## Y box binding protein 1, pseudogene 20 (Ybx1-ps20) in Rattus norvegicus

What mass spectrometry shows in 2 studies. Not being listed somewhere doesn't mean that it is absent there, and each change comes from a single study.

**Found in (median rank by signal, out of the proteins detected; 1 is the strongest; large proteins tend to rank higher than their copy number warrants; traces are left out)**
- lung: rank 660 of 5100 (1 study)
- skeletal muscle: rank 680 of 3400 (1 study)
- bone marrow mesenchymal stromal cells: rank 2800 of 7300 (1 study)